**Wheel running versus sedentary housing in female mouse quadriceps at ZT16**

Female mice had a running wheel for 8 weeks or were housed without one. Quadriceps was collected at ZT16, in the dark phase when mice are active and do most of their running. Endurance-type activity is known to push fast glycolytic muscle toward a more oxidative phenotype.

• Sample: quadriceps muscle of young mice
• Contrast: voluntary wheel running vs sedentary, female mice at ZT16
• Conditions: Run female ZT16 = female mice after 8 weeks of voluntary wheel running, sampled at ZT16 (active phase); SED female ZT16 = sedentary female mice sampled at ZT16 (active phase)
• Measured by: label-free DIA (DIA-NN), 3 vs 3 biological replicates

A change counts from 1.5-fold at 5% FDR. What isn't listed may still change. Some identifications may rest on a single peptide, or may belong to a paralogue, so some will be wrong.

Of 5074 proteins tested, 118 were higher and 34 lower in “Run female ZT16” than in “SED female ZT16”.

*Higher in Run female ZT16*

| gene | accession | protein name | fold change | same direction in | q |
| --- | --- | --- | --- | --- | --- |
| Mettl5 | Q8K1A0 | rRNA N(6)-adenosine-methyltransferase METTL5 | 11× | 3/3 | 0.009 |
| Apba3 | O88888 | Amyloid-beta A4 precursor protein-binding family A member 3 | 8.4× | 2/2 | 0.03 |
| Sel1l | Q9Z2G6 | Protein sel-1 homolog 1 | 4.8× | 2/2 | 0.01 |
| Crtc3 | Q91X84 | CREB-regulated transcription coactivator 3 | 4.6× | 2/2 | 0.05 |
| Kif13b | A0A286YCV9 | Kinesin family member 13B | 4.2× | 3/3 | 0.04 |
| Bdh1 | Q80XN0 | D-beta-hydroxybutyrate dehydrogenase, mitochondrial | 4.1× | 3/3 | 0.006 |
| Myl6b | Q8CI43 | Myosin light chain 6B | 3.1× | 3/3 | 0.04 |
| Myom3 | A2ABU4 | Myomesin-3 | 2.6× | 3/3 | 0.02 |
| Anks1a | P59672 | Ankyrin repeat and SAM domain-containing protein 1A | 2.3× | 3/3 | 0.04 |
| Abat | P61922 | 4-aminobutyrate aminotransferase, mitochondrial | 2.3× | 3/3 | 0.01 |
| Gk5 | Q8BX05 | Glycerol kinase 5 | 2.2× | 2/2 | 0.02 |
| Dvl1 | P51141 | Segment polarity protein dishevelled homolog DVL-1 | 2.2× | 3/3 | 0.05 |
| Ca4 | Q64444 | Carbonic anhydrase 4 | 2.1× | 3/3 | 0.006 |
| Immp2l | Q8BPT6 | Mitochondrial inner membrane protease subunit 2 | 2.1× | 2/2 | 0.03 |
| Tm6sf1 | P58749 | Transmembrane 6 superfamily member 1 | 2.1× | 3/3 | 0.02 |
| Fabp3 | P11404 | Fatty acid-binding protein, heart | 2.1× | 3/3 | 0.009 |
| Elmo1 | Q8BPU7 | Engulfment and cell motility protein 1 | 2× | 3/3 | 0.04 |
| H1-1 | P43275 | Histone H1.1 | 1.9× | 3/3 | 0.02 |
| Dhrs4 | Q99LB2 | Dehydrogenase/reductase SDR family member 4 | 1.9× | 3/3 | 0.006 |
| Myef2 | Q8C854 | Myelin expression factor 2 | 1.9× | 3/3 | 0.04 |
| Hsdl2 | Q2TPA8 | Hydroxysteroid dehydrogenase-like protein 2 | 1.9× | 3/3 | 0.009 |
| Tmem65 | Q4VAE3 | Transmembrane protein 65 | 1.9× | 3/3 | 0.009 |
| Adprhl1 | A0A0N4SVK8 | ADP-ribosylhydrolase like 1 | 1.9× | 3/3 | 0.02 |
| Myh2 | G3UW82 | Myosin-2 | 1.9× | 3/3 | 0.009 |
| Casq2 | O09161 | Calsequestrin-2 | 1.9× | 3/3 | 0.02 |
| Isoc2b | Q9DCC7 | Isochorismatase domain-containing protein 2B | 1.9× | 3/3 | 0.04 |
| Ablim1 | E9Q9C1 | Actin-binding LIM protein 1 | 1.8× | 3/3 | 0.01 |
| Acss1 | Q99NB1 | Acetyl-coenzyme A synthetase 2-like, mitochondrial | 1.8× | 3/3 | 0.01 |
| Ckmt2 | Q6P8J7 | Creatine kinase S-type, mitochondrial | 1.8× | 3/3 | 0.006 |
| Cyp2d22 | Q91W87 | Cytochrome P450 | 1.8× | 3/3 | 0.01 |
| Ndc1 | Q8VCB1 | Nucleoporin NDC1 | 1.8× | 2/2 | 0.05 |
| Mb | P04247 | Myoglobin | 1.8× | 3/3 | 0.006 |
| Ldhb | P16125 | L-lactate dehydrogenase B chain | 1.8× | 3/3 | 0.01 |
| Cnn1 | Q08091 | Calponin-1 | 1.8× | 2/2 | 0.04 |
| Nceh1 | Q8BLF1 | Neutral cholesterol ester hydrolase 1 | 1.8× | 3/3 | 0.009 |
| Idh2 | P54071 | Isocitrate dehydrogenase [NADP], mitochondrial | 1.8× | 3/3 | 0.01 |
| Slc25a5 | P51881 | ADP/ATP translocase 2 | 1.8× | 3/3 | 0.006 |
| Cox6a1 | P43024 | Cytochrome c oxidase subunit 6A1, mitochondrial | 1.8× | 3/3 | 0.007 |
| Lpgat1 | Q91YX5 | Acyl-CoA:lysophosphatidylglycerol acyltransferase 1 | 1.8× | 3/3 | 0.01 |
| Cd200 | O54901 | OX-2 membrane glycoprotein | 1.7× | 3/3 | 0.02 |
| Nudt8 | Q9CR24 | Mitochondrial coenzyme A diphosphatase NUDT8 | 1.7× | 3/3 | 0.02 |
| Slc25a22 | Q9D6M3 | Mitochondrial glutamate carrier 1 | 1.7× | 3/3 | 0.01 |
| Pdlim1 | O70400 | PDZ and LIM domain protein 1 | 1.7× | 3/3 | 0.04 |
| Fabp5 | Q05816 | Fatty acid-binding protein 5 | 1.7× | 3/3 | 0.009 |
| Coq8a | Q60936 | Atypical kinase COQ8A, mitochondrial | 1.7× | 3/3 | 0.009 |
| Nudt7 | Q99P30 | Peroxisomal coenzyme A diphosphatase NUDT7 | 1.7× | 3/3 | 0.02 |
| Mrpl16 | Q99N93 | Large ribosomal subunit protein uL16m | 1.7× | 3/3 | 0.03 |
| Atp1b1 | P14094 | Sodium/potassium-transporting ATPase subunit beta-1 | 1.7× | 3/3 | 0.01 |
| Ech1 | O35459 | Delta(3,5)-Delta(2,4)-dienoyl-CoA isomerase, mitochondrial | 1.7× | 3/3 | 0.009 |
| Cpt2 | P52825 | Carnitine O-palmitoyltransferase 2, mitochondrial | 1.7× | 3/3 | 0.01 |
| Timm9 | Q9WV98 | Mitochondrial import inner membrane translocase subunit Tim9 | 1.7× | 3/3 | 0.02 |
| Mtfp1 | Q9CRB8 | Mitochondrial fission process protein 1 | 1.7× | 3/3 | 0.009 |
| Mtx2 | O88441 | Metaxin-2 | 1.7× | 3/3 | 0.02 |
| Plin3 | Q9DBG5 | Perilipin-3 | 1.7× | 3/3 | 0.01 |
| S100a16 | Q9D708 | Protein S100-A16 | 1.7× | 3/3 | 0.02 |
| Acaa2 | Q8BWT1 | 3-ketoacyl-CoA thiolase, mitochondrial | 1.7× | 3/3 | 0.009 |
| Thbs2 | Q03350 | Thrombospondin-2 | 1.7× | 2/2 | 0.02 |
| Pdk4 | O70571 | [Pyruvate dehydrogenase (acetyl-transferring)] kinase isozyme 4, mitochondrial | 1.7× | 3/3 | 0.01 |
| Hint2 | Q9D0S9 | Adenosine 5'-monophosphoramidase HINT2 | 1.7× | 3/3 | 0.01 |
| Ppm1k | Q8BXN7 | Protein phosphatase Mn(2+)-dependent 1K | 1.7× | 3/3 | 0.05 |
| Nudt13 | Q8JZU0 | NAD(P)H pyrophosphatase NUDT13, mitochondrial | 1.6× | 3/3 | 0.04 |
| Mmaa | Q8C7H1 | Methylmalonic aciduria type A homolog, mitochondrial | 1.6× | 3/3 | 0.01 |
| Gstt2 | Q61133 | Glutathione S-transferase theta-2 | 1.6× | 3/3 | 0.01 |
| Atp1a1 | Q8VDN2 | Sodium/potassium-transporting ATPase subunit alpha-1 | 1.6× | 3/3 | 0.006 |
| Ldhd | Q7TNG8 | Probable D-lactate dehydrogenase, mitochondrial | 1.6× | 3/3 | 0.02 |
| Fabp4 | P04117 | Fatty acid-binding protein, adipocyte | 1.6× | 3/3 | 0.01 |
| Ldah | Q8BVA5 | Lipid droplet-associated hydrolase | 1.6× | 3/3 | 0.03 |
| Hspa4l | P48722 | Heat shock 70 kDa protein 4L | 1.6× | 3/3 | 0.01 |
| Serhl | Q9EPB5 | Serine hydrolase-like protein | 1.6× | 3/3 | 0.01 |
| Tmem186 | Q9CR76 | Transmembrane protein 186 | 1.6× | 3/3 | 0.04 |
| Mgll | Q3UFX6 | Monoglyceride lipase | 1.6× | 3/3 | 0.01 |
| Mrpl34 | Q99N91 | Large ribosomal subunit protein bL34m | 1.6× | 3/3 | 0.03 |
| H1-5 | P43276 | Histone H1.5 | 1.6× | 3/3 | 0.006 |
| Cd36 | Q08857 | Platelet glycoprotein 4 | 1.6× | 3/3 | 0.006 |
| Afdn | Q9QZQ1 | Afadin | 1.6× | 3/3 | 0.01 |
| Mlycd | Q99J39 | Malonyl-CoA decarboxylase, mitochondrial | 1.6× | 3/3 | 0.02 |
| Oxct1 | Q9D0K2 | Succinyl-CoA:3-ketoacid coenzyme A transferase 1, mitochondrial | 1.6× | 3/3 | 0.009 |
| Timm8a1 | Q9WVA2 | Mitochondrial import inner membrane translocase subunit Tim8 A | 1.6× | 3/3 | 0.02 |
| Acox1 | Q9R0H0 | Peroxisomal acyl-coenzyme A oxidase 1 | 1.6× | 3/3 | 0.02 |
| Cavin2 | Q63918 | Caveolae-associated protein 2 | 1.6× | 3/3 | 0.006 |
| Tinagl1 | Q99JR5 | Tubulointerstitial nephritis antigen-like | 1.6× | 3/3 | 0.02 |
| Hspe1 | Q64433 | 10 kDa heat shock protein, mitochondrial | 1.6× | 3/3 | 0.02 |
| Hadha | Q8BMS1 | Trifunctional enzyme subunit alpha, mitochondrial | 1.6× | 3/3 | 0.009 |
| Hadhb | Q99JY0 | Trifunctional enzyme subunit beta, mitochondrial | 1.6× | 3/3 | 0.01 |
| Septin4 | P28661 | Septin-4 | 1.6× | 3/3 | 0.01 |
| Pgm2 | Q7TSV4 | Phosphopentomutase | 1.6× | 3/3 | 0.01 |
| Gstk1 | Q9DCM2 | Glutathione S-transferase kappa 1 | 1.6× | 3/3 | 0.01 |
| Chchd2 | Q9D1L0 | Coiled-coil-helix-coiled-coil-helix domain-containing protein 2 | 1.6× | 3/3 | 0.009 |
| Eci2 | Q9WUR2 | Enoyl-CoA delta isomerase 2 | 1.6× | 3/3 | 0.006 |
| Hspa12b | Q9CZJ2 | Heat shock 70 kDa protein 12B | 1.6× | 3/3 | 0.009 |
| Etfdh | Q921G7 | Electron transfer flavoprotein-ubiquinone oxidoreductase, mitochondrial | 1.6× | 3/3 | 0.009 |
| Afg1l | Q3V384 | AFG1-like ATPase | 1.5× | 3/3 | 0.01 |
| Cd2ap | Q9JLQ0 | CD2-associated protein | 1.5× | 3/3 | 0.02 |
| Rpl37 | Q9D823 | Large ribosomal subunit protein eL37 | 1.5× | 3/3 | 0.03 |
| Actn2 | Q8K3Q4 | F-actin cross-linking protein | 1.5× | 3/3 | 0.01 |
| Acadm | P45952 | Medium-chain specific acyl-CoA dehydrogenase, mitochondrial | 1.5× | 3/3 | 0.01 |
| Q9CY06 | Q9CY06 | Globin domain-containing protein | 1.5× | 3/3 | 0.01 |
| Acads | Q07417 | Short-chain specific acyl-CoA dehydrogenase, mitochondrial | 1.5× | 3/3 | 0.009 |
| Acsf3 | Q3URE1 | Malonate--CoA ligase ACSF3, mitochondrial | 1.5× | 3/3 | 0.01 |
| Abcd3 | P55096 | ATP-binding cassette sub-family D member 3 | 1.5× | 3/3 | 0.01 |
| Cox7a1 | P56392 | Cytochrome c oxidase subunit 7A1, mitochondrial | 1.5× | 3/3 | 0.01 |
| Hspa9 | P38647 | Stress-70 protein, mitochondrial | 1.5× | 3/3 | 0.007 |
| Oxa1l | Q8BGA9 | Mitochondrial inner membrane protein OXA1L | 1.5× | 3/3 | 0.01 |
| Clic4 | Q9QYB1 | Chloride intracellular channel protein 4 | 1.5× | 3/3 | 0.009 |
| Adh1 | P00329 | Alcohol dehydrogenase 1 | 1.5× | 3/3 | 0.006 |
| Etfb | Q9DCW4 | Electron transfer flavoprotein subunit beta | 1.5× | 3/3 | 0.009 |
| Foxred1 | Q3TQB2 | FAD-dependent oxidoreductase domain-containing protein 1 | 1.5× | 3/3 | 0.04 |
| Crip2 | Q9DCT8 | Cysteine-rich protein 2 | 1.5× | 3/3 | 0.03 |
| Slc25a19 | Q9DAM5 | Mitochondrial thiamine pyrophosphate carrier | 1.5× | 3/3 | 0.02 |
| Hibadh | Q99L13 | 3-hydroxyisobutyrate dehydrogenase, mitochondrial | 1.5× | 3/3 | 0.009 |
| Acsf2 | Q8VCW8 | Medium-chain acyl-CoA ligase ACSF2, mitochondrial | 1.5× | 3/3 | 0.02 |
| Cav2 | Q9WVC3 | Caveolin-2 | 1.5× | 3/3 | 0.05 |
| Cat | P24270 | Catalase | 1.5× | 3/3 | 0.01 |
| Acadl | A0A0R4J083 | Long-chain specific acyl-CoA dehydrogenase, mitochondrial | 1.5× | 3/3 | 0.01 |
| Impa2 | Q91UZ5 | Inositol monophosphatase 2 | 1.5× | 3/3 | 0.03 |
| Enpep | P16406 | Glutamyl aminopeptidase | 1.5× | 3/3 | 0.02 |
| Mcee | Q9D1I5 | Methylmalonyl-CoA epimerase, mitochondrial | 1.5× | 3/3 | 0.01 |
| Chchd1 | Q9CQA6 | Small ribosomal subunit protein mS37 | 1.5× | 3/3 | 0.02 |

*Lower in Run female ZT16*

| gene | accession | name | fold change | same direction in | q |
| --- | --- | --- | --- | --- | --- |
| Ppp1r3c | Q7TMB3 | Protein phosphatase 1 regulatory subunit 3C | 3.4× | 2/2 | 0.04 |
| Fhip1b | Q3U2I3 | FHF complex subunit HOOK-interacting protein 1B | 3.1× | 3/3 | 0.01 |
| Ces1c | P23953 | Carboxylesterase 1C | 2.2× | 3/3 | 0.04 |
| Tspan8 | Q8R3G9 | Tetraspanin-8 | 1.9× | 3/3 | 0.006 |
| Fbp2 | P70695 | Fructose-1,6-bisphosphatase isozyme 2 | 1.9× | 3/3 | 0.009 |
| Q8BNX5 | Q8BNX5 | Uncharacterized protein | 1.9× | 3/3 | 0.01 |
| Pctp | P53808 | Phosphatidylcholine transfer protein | 1.8× | 3/3 | 0.04 |
| Gamt | O35969 | Guanidinoacetate N-methyltransferase | 1.8× | 3/3 | 0.009 |
| Prps2 | Q9CS42 | Ribose-phosphate pyrophosphokinase 2 | 1.7× | 3/3 | 0.006 |
| Prps1 | Q9D7G0 | Ribose-phosphate pyrophosphokinase 1 | 1.7× | 3/3 | 0.006 |
| Tceal5 | Q8CCT4 | Transcription elongation factor A protein-like 5 | 1.7× | 3/3 | 0.01 |
| Fgf13 | P70377 | Fibroblast growth factor 13 | 1.7× | 3/3 | 0.04 |
| Clptm1l | Q8BXA5 | Lipid scramblase CLPTM1L | 1.7× | 3/3 | 0.01 |
| Prss23 | Q9D6X6 | Serine protease 23 | 1.7× | 3/3 | 0.03 |
| Prkag3 | Q8BGM7 | 5'-AMP-activated protein kinase subunit gamma-3 | 1.6× | 3/3 | 0.01 |
| Mcpt4 | Q3UN88 | Mast cell protease 4 | 1.6× | 3/3 | 0.04 |
| Rbx1 | P62878 | E3 ubiquitin-protein ligase RBX1 | 1.6× | 3/3 | 0.02 |
| Pcid2 | Q8BFV2 | PCI domain-containing protein 2 | 1.6× | 3/3 | 0.04 |
| Shisa4 | Q8CA71 | Protein shisa-4 | 1.6× | 3/3 | 0.01 |
| Col14a1 | Q80X19 | Collagen alpha-1(XIV) chain | 1.6× | 3/3 | 0.02 |
| Pvalb | P32848 | Parvalbumin alpha | 1.6× | 3/3 | 0.02 |
| Cacng1 | O70578 | Voltage-dependent calcium channel gamma-1 subunit | 1.6× | 3/3 | 0.02 |
| Cpe | Q00493 | Carboxypeptidase E | 1.6× | 3/3 | 0.02 |
| Lhpp | Q9D7I5 | Phospholysine phosphohistidine inorganic pyrophosphate phosphatase | 1.6× | 3/3 | 0.009 |
| Taf15 | Q8BQ46 | TAF15 RNA polymerase II, TATA box binding protein (TBP)-associated factor | 1.6× | 3/3 | 0.05 |
| Riox2 | Q8CD15 | Ribosomal oxygenase 2 | 1.6× | 2/2 | 0.04 |
| Asb13 | Q8VBX0 | Ankyrin repeat and SOCS box protein 13 | 1.6× | 3/3 | 0.02 |
| Gpc1 | Q9QZF2 | Glypican-1 | 1.6× | 3/3 | 0.01 |
| Sqor | Q9R112 | Sulfide:quinone oxidoreductase, mitochondrial | 1.5× | 3/3 | 0.01 |
| Sema3c | Q62181 | Semaphorin-3C | 1.5× | 3/3 | 0.01 |
| Mettl26 | Q9DCS2 | Methyltransferase-like 26 | 1.5× | 3/3 | 0.02 |
| Asb14 | A0A5F8MPW7 | Ankyrin repeat and SOCS box-containing 14 | 1.5× | 3/3 | 0.03 |
| Ces1d | Q8VCT4 | Carboxylesterase 1D | 1.5× | 3/3 | 0.01 |
| Slc16a3 | P57787 | Monocarboxylate transporter 4 | 1.5× | 3/3 | 0.03 |

The changes point toward a more oxidative, slower muscle. Myosin-2 (type IIa fibres), calsequestrin-2, heart-type fatty acid-binding protein, Bdh1 and electron transfer flavoprotein rise, while parvalbumin, the AMPK gamma-3 subunit typical of glycolytic fibres and the glycogen-targeting subunit Ppp1r3c fall. The largest folds, for Mettl5 and Apba3, are in low-abundance proteins and deserve caution.